# Homo sapiens IMMP2L, Mitochondrial inner membrane protease subunit 2 [Q96T52]

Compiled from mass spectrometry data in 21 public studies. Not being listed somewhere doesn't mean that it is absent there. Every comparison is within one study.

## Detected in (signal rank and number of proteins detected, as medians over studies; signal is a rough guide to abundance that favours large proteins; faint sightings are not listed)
• sperm — #1400 of 4500 (4 studies, 1100 to 1700)
• K562 cells — #3800 of 7700 (3 studies, 1100 to 4400)
• MIA PaCa-2 cells — #4100 of 8600 (1 study)
• HepG2 cells — #5100 of 8200 (1 study)
• prostate cancer cells — #5700 of 9600 (1 study)
• PSN1 cells — #5900 of 8900 (1 study)
• SW480 cells — #5900 of 8500 (1 study)

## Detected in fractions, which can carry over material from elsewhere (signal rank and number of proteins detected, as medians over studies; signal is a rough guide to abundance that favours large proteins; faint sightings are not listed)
• K562 cells, mitochondria — #930 of 3100 (1 study)

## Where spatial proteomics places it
• mitochondrion — NCI-H1568 cells, NCI-H2009 cells, NCI-H727 cells

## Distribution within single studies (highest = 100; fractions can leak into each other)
• K562 cells 100, MOLM-16 cells 38, NOMO-1 cells 36

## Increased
• primary B cells isolated from human peripheral blood and cultured; EBV infection (2 days) vs uninfected: 3-fold (n=3)
• primary B cells isolated from human peripheral blood and cultured; EBV infection (4 days) vs uninfected: 2.4-fold (n=3)
• primary B cells isolated from human peripheral blood and cultured; EBV infection (7 days) vs uninfected: 2.6-fold (n=3)
• primary B cells isolated from human peripheral blood and cultured; EBV infection (14 days) vs uninfected: 2.5-fold (n=3)
• primary B cells isolated from human peripheral blood and cultured; EBV infection (28 days) vs uninfected: 2.6-fold (n=3)
• cultured human cells; covalent PIN1 inhibitor CL41 vs DMSO: 1.6-fold (n=2)
• cultured human cells; covalent PIN1 inhibitor CL71 vs DMSO: 1.4-fold (n=2)
• human Huh7 cells; 10 µM DUBTAC A1 (48 h) vs DMSO: 2.1-fold (n=3)
• human K029A melanoma cells; chronic BRAF-inhibitor resistant vs parental, both DMSO-treated: 2.1-fold (n=3)
• pancreatic cells differentiated in vitro from human embryonic stem cell line HUES8; day 59 duct-like organoids vs day 13 pancreatic progenitors: 1.5-fold (n=3)
• in vitro differentiated human SGBS adipocytes; 10 µM TBBPA vs DMSO (8 days): 2-fold (n=4)
• in vitro differentiated human SGBS adipocytes; 10 µM TCBPA vs DMSO (8 days): 1.6-fold (n=4)
• in vitro differentiated human SGBS adipocytes; 10 µM TCBPS vs DMSO (8 days): 1.6-fold (n=4)
• human SH-SY5Y neuroblastoma cells; differentiation for 10 days vs undifferentiated, wild type: 2-fold (n=3)

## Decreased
• H9 human embryonic stem cells differentiating into induced neurons by NGN2 induction; day 1 vs day 0 of neuronal differentiation: 1.4-fold (n=2)